## Oryza sativa Glucose-1-phosphate adenylyltransferase small subunit 2, chloroplastic/amyloplastic/cytosolic (AGPS2)

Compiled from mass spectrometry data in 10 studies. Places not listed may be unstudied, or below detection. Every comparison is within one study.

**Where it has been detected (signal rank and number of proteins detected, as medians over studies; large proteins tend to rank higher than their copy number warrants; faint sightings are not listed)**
• leaf (Oryza sativa with Magnaporthe oryzae) — no. 120 of 2300 (1 study)
• leaf — no. 280 of 2900 (7 studies, 150 to 400)
• seedling — no. 480 of 4200 (1 study)
• anther — no. 370 of 1700 (1 study)
• shoot (Oryza sativa with Rhizoctonia solani) — no. 680 of 4300 (1 study)
• shoot — no. 730 of 4300 (1 study)